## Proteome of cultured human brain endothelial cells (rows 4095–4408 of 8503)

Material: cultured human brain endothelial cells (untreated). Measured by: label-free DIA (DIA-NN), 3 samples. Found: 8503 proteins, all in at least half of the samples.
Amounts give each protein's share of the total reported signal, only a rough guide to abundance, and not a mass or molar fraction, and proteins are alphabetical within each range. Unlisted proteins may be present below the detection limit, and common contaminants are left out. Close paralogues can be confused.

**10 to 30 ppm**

| gene name | description |
| --- | --- |
| AACS | Acetoacetyl-CoA synthetase |
| AAMP | Angio-associated migratory cell protein |
| ABCC4 | ATP-binding cassette sub-family C member 4 |
| ABCG2 | Broad substrate specificity ATP-binding cassette transporter ABCG2 |
| ABLIM3 | Actin-binding LIM protein 3 |
| ACAD8 | Isobutyryl-CoA dehydrogenase, mitochondrial |
| AGFG2 | Arf-GAP domain and FG repeat-containing protein 2 |
| AGO1 | Protein argonaute-1 |
| AGPAT3 | 1-acyl-sn-glycerol-3-phosphate acyltransferase gamma |
| AK4 | Adenylate kinase 4, mitochondrial |
| AK6 | Adenylate kinase isoenzyme 6 |
| ANKHD1 | Ankyrin repeat and KH domain-containing protein 1 |
| ANKS1A | Ankyrin repeat and SAM domain-containing protein 1A |
| APAF1 | Apoptotic protease-activating factor 1 |
| ARFGEF2 | Brefeldin A-inhibited guanine nucleotide-exchange protein 2 |
| ARHGEF18 | Rho guanine nucleotide exchange factor 18 |
| ARHGEF28 | Rho guanine nucleotide exchange factor 28 |
| ARVCF | Splicing regulator ARVCF |
| ATF7IP | Activating transcription factor 7-interacting protein 1 |
| ATP2C1 | Calcium-transporting ATPase type 2C member 1 |
| ATP6V0A2 | V-type proton ATPase 116 kDa subunit a 2 |
| BET1 | BET1 homolog |
| BLOC1S4 | Biogenesis of lysosome-related organelles complex 1 subunit 4 |
| BMP2K | BMP-2-inducible protein kinase |
| BRAP | BRCA1-associated protein |
| BRD3 | Bromodomain-containing protein 3 |
| BRI3 | Membrane protein BRI3 |
| C14orf119 | Uncharacterized protein C14orf119 |
| C15orf40 | UPF0235 protein C15orf40 |
| C8orf33 | UPF0488 protein C8orf33 |
| CADM4 | Cell adhesion molecule 4 |
| CAMK1 | Calcium/calmodulin-dependent protein kinase type 1 |
| CAMSAP2 | Calmodulin-regulated spectrin-associated protein 2 |
| CCDC43 | Coiled-coil domain-containing protein 43 |
| CCDC71 | Coiled-coil domain-containing protein 71 |
| CCDC71L | Coiled-coil domain-containing protein 71L |
| CCND1 | G1/S-specific cyclin-D1 |
| CCNYL1 | Cyclin-Y-like protein 1 |
| CD99L2 | CD99 antigen-like protein 2 |
| CDC34 | Ubiquitin-conjugating enzyme E2 R1 |
| CDC40 | Pre-mRNA-processing factor 17 |
| CDC42BPA | Serine/threonine-protein kinase MRCK alpha |
| CDK7 | Cyclin-dependent kinase 7 |
| CDKN2A | Cyclin-dependent kinase inhibitor 2A |
| CDKN2AIP | CDKN2A-interacting protein |
| CHCHD1 | Small ribosomal subunit protein mS37 |
| CHCHD4 | Mitochondrial intermembrane space import and assembly protein 40 |
| CKS1B | Cyclin-dependent kinases regulatory subunit 1 |
| CLCN7 | H(+)/Cl(-) exchange transporter 7 |
| CLDN11 | Claudin-11 |
| CMC2 | COX assembly mitochondrial protein 2 homolog |
| CMSS1 | Protein CMSS1 |
| CNOT7 | CCR4-NOT transcription complex subunit 7 |
| COG4 | Conserved oligomeric Golgi complex subunit 4 |
| COX19 | Cytochrome c oxidase assembly protein COX19 |
| CPQ | Carboxypeptidase Q |
| CRIM1 | Cysteine-rich motor neuron 1 protein |
| CRIPT | Cysteine-rich PDZ-binding protein |
| CRNKL1 | Crooked neck-like protein 1 |
| CSNK1D/CSNK1E | Casein kinase I isoform delta |
| CTU2 | Cytoplasmic tRNA 2-thiolation protein 2 |
| CWC27 | Spliceosome-associated protein CWC27 homolog |
| DCUN1D3 | DCN1-like protein 3 |
| DDR2 | Discoidin domain-containing receptor 2 |
| DDX20 | Probable ATP-dependent RNA helicase DDX20 |
| DDX51 | ATP-dependent RNA helicase DDX51 |
| DGLUCY | D-glutamate cyclase, mitochondrial |
| DHX16 | Pre-mRNA-splicing factor ATP-dependent RNA helicase DHX16 |
| DHX29 | ATP-dependent RNA helicase DHX29 |
| DHX57 | Putative ATP-dependent RNA helicase DHX57 |
| DIDO1 | Death-inducer obliterator 1 |
| DIPK1B | Divergent protein kinase domain 1B |
| DIPK2A | Divergent protein kinase domain 2A |
| DIPK2B | Divergent protein kinase domain 2B |
| EEF2K | Eukaryotic elongation factor 2 kinase |
| EIF2AK4 | eIF-2-alpha kinase GCN2 |
| ELP2 | Elongator complex protein 2 |
| ELP5 | Elongator complex protein 5 |
| ENPP4 | Bis(5'-adenosyl)-triphosphatase ENPP4 |
| EP400 | E1A-binding protein p400 |
| EPB41 | Protein 4.1 |
| ERAL1 | GTPase Era, mitochondrial |
| ERCC6L | DNA excision repair protein ERCC-6-like |
| ERF | ETS domain-containing transcription factor ERF |
| ERI1 | 3'-5' exoribonuclease 1 |
| ERLEC1 | Endoplasmic reticulum lectin 1 |
| EXOG | Nuclease EXOG, mitochondrial |
| EXOSC2 | Exosome complex component RRP4 |
| FAM118B | Protein FAM118B |
| FAR2 | Fatty acyl-CoA reductase 2 |
| FBXL18 | F-box/LRR-repeat protein 18 |
| FCF1 | rRNA-processing protein FCF1 homolog |
| FDFT1 | Squalene synthase |
| FDX1 | Adrenodoxin, mitochondrial |
| FER | Tyrosine-protein kinase Fer |
| FILIP1 | Filamin-A-interacting protein 1 |
| FKBP1B | Peptidyl-prolyl cis-trans isomerase FKBP1B |
| FNTB | Protein farnesyltransferase subunit beta |
| FOSL1 | Fos-related antigen 1 |
| FPGT | Fucose-1-phosphate guanylyltransferase |
| GATAD2B | Transcriptional repressor p66-beta |
| GCFC2 | Intron Large complex component GCFC2 |
| GHDC | GH3 domain-containing protein |
| GLT8D1 | Glycosyltransferase 8 domain-containing protein 1 |
| GNG5 | Guanine nucleotide-binding protein G(I)/G(S)/G(O) subunit gamma-5 |
| GPSM1 | G-protein-signaling modulator 1 |
| GRAP | GRB2-related adapter protein |
| GTF2E2 | Transcription initiation factor IIE subunit beta |
| HAUS4 | HAUS augmin-like complex subunit 4 |
| HIVEP2 | Transcription factor HIVEP2 |
| HMBS | Porphobilinogen deaminase |
| HPF1 | Histone PARylation factor 1 |
| HSD17B8 | (3R)-3-hydroxyacyl-CoA dehydrogenase |
| HSPB6 | Heat shock protein beta-6 |
| HTT | Huntingtin |
| HYCC1 | Hyccin |
| INPP5K | Inositol polyphosphate 5-phosphatase K |
| INTS2 | Integrator complex subunit 2 |
| INTS9 | Integrator complex subunit 9 |
| IREB2 | Iron-responsive element-binding protein 2 |
| KDM4B | Lysine-specific demethylase 4B |
| KHDRBS3 | KH domain-containing, RNA-binding, signal transduction-associated protein 3 |
| KLC2 | Kinesin light chain 2 |
| KLHL4 | Kelch-like protein 4 |
| KLHL9/KLHL13 | Kelch-like protein 9 |
| KSR1 | Kinase suppressor of Ras 1 |
| L3MBTL3 | Lethal(3)malignant brain tumor-like protein 3 |
| LIPA | Lysosomal acid lipase/cholesteryl ester hydrolase |
| LRSAM1 | E3 ubiquitin-protein ligase LRSAM1 |
| LYRM2 | LYR motif-containing protein 2 |
| MAEA | E3 ubiquitin-protein transferase MAEA |
| MAFF | Transcription factor MafF |
| MAP3K3 | Mitogen-activated protein kinase kinase kinase 3 |
| MAP4K2 | Mitogen-activated protein kinase kinase kinase kinase 2 |
| MBLAC2 | Acyl-coenzyme A thioesterase MBLAC2 |
| MCAT | Malonyl-CoA-acyl carrier protein transacylase, mitochondrial |
| MCM3AP | Germinal-center associated nuclear protein |
| MDP1 | Magnesium-dependent phosphatase 1 |
| ME3 | NADP-dependent malic enzyme, mitochondrial |
| MEA1 | Male-enhanced antigen 1 |
| MEAF6 | Chromatin modification-related protein MEAF6 |
| MECR | Enoyl-[acyl-carrier-protein] reductase, mitochondrial |
| MED17 | Mediator of RNA polymerase II transcription subunit 17 |
| MED18 | Mediator of RNA polymerase II transcription subunit 18 |
| MED25 | Mediator of RNA polymerase II transcription subunit 25 |
| MEF2D | Myocyte-specific enhancer factor 2D |
| METTL13 | eEF1A lysine and N-terminal methyltransferase |
| MICALL1 | MICAL-like protein 1 |
| MINDY3 | Ubiquitin carboxyl-terminal hydrolase MINDY-3 |
| MINK1 | Misshapen-like kinase 1 |
| MMTAG2 | Multiple myeloma tumor-associated protein 2 |
| MRC2 | C-type mannose receptor 2 |
| MRPL20 | Large ribosomal subunit protein bL20m |
| MRPL30 | Large ribosomal subunit protein uL30m |
| MRPL35 | Large ribosomal subunit protein bL35m |
| MZT2B/MZT2A | Mitotic-spindle organizing protein 2B |
| NAA40 | N-alpha-acetyltransferase 40 |
| NAGPA | N-acetylglucosamine-1-phosphodiester alpha-N-acetylglucosaminidase |
| NAP1L5 | Nucleosome assembly protein 1-like 5 |
| NARS2 | Asparaginyl-tRNA synthetase |
| NCBP3 | Nuclear cap-binding protein subunit 3 |
| NDUFAF7 | Protein arginine methyltransferase NDUFAF7, mitochondrial |
| NDUFC1 | NADH dehydrogenase [ubiquinone] 1 subunit C1, mitochondrial |
| NECTIN1 | Nectin-1 |
| NEDD4 | E3 ubiquitin-protein ligase NEDD4 |
| NFAT5 | Nuclear factor of activated T-cells 5 |
| NFKBIE | NF-kappa-B inhibitor epsilon |
| NIP7 | 60S ribosome subunit biogenesis protein NIP7 homolog |
| NKRF | NF-kappa-B-repressing factor |
| NLE1 | Notchless protein homolog 1 |
| NOP9 | Nucleolar protein 9 |
| NTAN1 | Protein N-terminal asparagine amidohydrolase |
| NTN4 | Netrin-4 |
| NUDT16L1 | Tudor-interacting repair regulator protein |
| OPTN | Optineurin |
| OTULIN | Ubiquitin thioesterase otulin |
| P4HA3 | Prolyl 4-hydroxylase subunit alpha-3 |
| PACSIN3 | Protein kinase C and casein kinase substrate in neurons protein 3 |
| PAK1IP1 | p21-activated protein kinase-interacting protein 1 |
| PANK4 | 4'-phosphopantetheine phosphatase |
| PATL1 | Protein PAT1 homolog 1 |
| PCNT | Pericentrin |
| PDE6D | Retinal rod rhodopsin-sensitive cGMP 3',5'-cyclic phosphodiesterase subunit delta |
| PDGFB | Platelet-derived growth factor subunit B |
| PDXP | Chronophin |
| PEX19 | Peroxisomal biogenesis factor 19 |
| PHF14 | PHD finger protein 14 |
| PIP4P1 | Type 1 phosphatidylinositol 4,5-bisphosphate 4-phosphatase |
| PKN3 | Serine/threonine-protein kinase N3 |
| PNISR | Arginine/serine-rich protein PNISR |
| POLR1E | DNA-directed RNA polymerase I subunit RPA49 |
| POLR1F | DNA-directed RNA polymerase I subunit RPA43 |
| POLR2M | DNA-directed RNA polymerase II subunit GRINL1A |
| POLR3C | DNA-directed RNA polymerase III subunit RPC3 |
| POM121C/POM121 | Nuclear envelope pore membrane protein POM 121C |
| POMP | Proteasome maturation protein |
| POP4 | Ribonuclease P protein subunit p29 |
| PPIL2 | RING-type E3 ubiquitin-protein ligase PPIL2 |
| PPM1B | Protein phosphatase 1B |
| PPOX | Protoporphyrinogen oxidase |
| PPP1R11 | E3 ubiquitin-protein ligase PPP1R11 |
| PPP1R2 | Protein phosphatase inhibitor 2 |
| PPP1R9B | Neurabin-2 |
| PPP2R1B | Serine/threonine-protein phosphatase 2A 65 kDa regulatory subunit A beta isoform |
| PPP2R5A | Serine/threonine-protein phosphatase 2A 56 kDa regulatory subunit alpha isoform |
| PRKACB | cAMP-dependent protein kinase catalytic subunit beta |
| PRMT3 | Protein arginine N-methyltransferase 3 |
| PSTPIP2 | Proline-serine-threonine phosphatase-interacting protein 2 |
| PTPN9 | Tyrosine-protein phosphatase non-receptor type 9 |
| PTPRK | Receptor-type tyrosine-protein phosphatase kappa |
| PTPRM | Receptor-type tyrosine-protein phosphatase mu |
| QPCTL | Glutaminyl-peptide cyclotransferase-like protein |
| QRSL1 | Glutamyl-tRNA(Gln) amidotransferase subunit A, mitochondrial |
| RAB23 | Ras-related protein Rab-23 |
| RABEP1 | Rab GTPase-binding effector protein 1 |
| RAPGEF1 | Rap guanine nucleotide exchange factor 1 |
| RBBP5 | Retinoblastoma-binding protein 5 |
| RBCK1 | RanBP-type and C3HC4-type zinc finger-containing protein 1 |
| RBM7 | RNA-binding protein 7 |
| RDH13 | Retinol dehydrogenase 13 |
| RDH14 | Retinol dehydrogenase 14 |
| RETREG2 | Reticulophagy regulator 2 |
| RFC1 | Replication factor C subunit 1 |
| RICTOR | Rapamycin-insensitive companion of mTOR |
| RIDA | 2-iminobutanoate/2-iminopropanoate deaminase |
| RIGI | Antiviral innate immune response receptor RIG-I |
| RILPL1 | RILP-like protein 1 |
| RIOX1 | Ribosomal oxygenase 1 |
| RMND1 | Required for meiotic nuclear division protein 1 homolog |
| RNASEH2A | Ribonuclease H2 subunit A |
| RNF40 | E3 ubiquitin-protein ligase BRE1B |
| RPF1 | Ribosome production factor 1 |
| RPS6KA4 | Ribosomal protein S6 kinase alpha-4 |
| RPTOR | Regulatory-associated protein of mTOR |
| SCAF4 | SR-related and CTD-associated factor 4 |
| SCO2 | Protein SCO2 homolog, mitochondrial |
| SCOC | Short coiled-coil protein |
| SELENOI | Ethanolaminephosphotransferase 1 |
| SELENOT | Thioredoxin reductase-like selenoprotein T |
| SERINC1 | Serine incorporator 1 |
| SGTB | Small glutamine-rich tetratricopeptide repeat-containing protein beta |
| SH2D3C | SH2 domain-containing protein 3C |
| SHE | SH2 domain-containing adapter protein E |
| SHTN1 | Shootin-1 |
| SIK3 | Serine/threonine-protein kinase SIK3 |
| SIRT2 | NAD-dependent protein deacetylase sirtuin-2 |
| SLC12A4 | Solute carrier family 12 member 4 |
| SLC25A15 | Mitochondrial ornithine transporter 1 |
| SLC38A10 | Solute carrier family 38 member 10 |
| SLC52A2 | Solute carrier family 52, riboflavin transporter, member 2 |
| SLC9A1 | Sodium/hydrogen exchanger 1 |
| SMAD3 | Mothers against decapentaplegic homolog 3 |
| SMARCA1 | SWI/SNF-related matrix-associated actin-dependent regulator of chromatin subfamily A member 1 |
| SNAP47 | Synaptosomal-associated protein 47 |
| SNF8 | Vacuolar-sorting protein SNF8 |
| SNUPN | Snurportin-1 |
| SPAST | Spastin |
| SPATS2 | Spermatogenesis-associated serine-rich protein 2 |
| SPRYD7 | SPRY domain-containing protein 7 |
| SS18 | Protein SSXT |
| STAMBP | STAM-binding protein |
| STAT2 | Signal transducer and activator of transcription 2 |
| STX3 | Syntaxin-3 |
| SUMO2 | Small ubiquitin-related modifier 2 |
| SVIP | Small VCP/p97-interacting protein |
| SYS1 | Protein SYS1 homolog |
| SYTL4 | Synaptotagmin-like protein 4 |
| TACO1 | Translational activator of cytochrome c oxidase 1 |
| TBC1D24 | TBC1 domain family member 24 |
| TCEAL3 | Transcription elongation factor A protein-like 3 |
| TCF4 | Transcription factor 4 |
| TDP1 | Tyrosyl-DNA phosphodiesterase 1 |
| TECPR1 | Tectonin beta-propeller repeat-containing protein 1 |
| TFCP2 | Alpha-globin transcription factor CP2 |
| TFE3 | Transcription factor E3 |
| TFIP11 | Tuftelin-interacting protein 11 |
| TMA16 | Translation machinery-associated protein 16 |
| TMED8 | Protein TMED8 |
| TMF1 | TATA element modulatory factor |
| TMTC3 | Protein O-mannosyl-transferase TMTC3 |
| TNFRSF12A | Tumor necrosis factor receptor superfamily member 12A |
| TPD52 | Tumor protein D52 |
| TRAPPC8 | Trafficking protein particle complex subunit 8 |
| TRIAP1 | TP53-regulated inhibitor of apoptosis 1 |
| TRMT1 | tRNA (guanine(26)-N(2))-dimethyltransferase |
| TRMT2A | tRNA (uracil-5-)-methyltransferase homolog A |
| TRNT1 | CCA tRNA nucleotidyltransferase 1, mitochondrial |
| TTC27 | Tetratricopeptide repeat protein 27 |
| TTC4 | Tetratricopeptide repeat protein 4 |
| TXNL4A | Thioredoxin-like protein 4A |
| TXNRD2 | Thioredoxin reductase 2, mitochondrial |
| UBAC2 | Ubiquitin-associated domain-containing protein 2 |
| UBE2B | Ubiquitin-conjugating enzyme E2 B |
| UBE2T | Ubiquitin-conjugating enzyme E2 T |
| UBQLN2 | Ubiquilin-2 |
| UBXN6 | UBX domain-containing protein 6 |
| UEVLD | Ubiquitin-conjugating enzyme E2 variant 3 |
| USE1 | Vesicle transport protein USE1 |
| USP4 | Ubiquitin carboxyl-terminal hydrolase 4 |
| UTP6 | U3 small nucleolar RNA-associated protein 6 homolog |
| VHL | von Hippel-Lindau disease tumor suppressor |
| VMA12 | Vacuolar ATPase assembly protein VMA12 |
| VPS13A | Intermembrane lipid transfer protein VPS13A |
| VPS8 | Vacuolar protein sorting-associated protein 8 homolog |
| VTI1A | Vesicle transport through interaction with t-SNAREs homolog 1A |
| WASHC2A/WASHC2C | WASH complex subunit 2A |
| WDHD1 | WD repeat and HMG-box DNA-binding protein 1 |
| WDR6 | tRNA (34-2'-O)-methyltransferase regulator WDR6 |
| WDR74 | WD repeat-containing protein 74 |
| WRNIP1 | ATPase WRNIP1 |
| XPC | DNA repair protein complementing XP-C cells |
| ZMYND8 | MYND-type zinc finger-containing chromatin reader ZMYND8 |
| ZNF22 | Zinc finger protein 22 |
| ZWILCH | Protein zwilch homolog |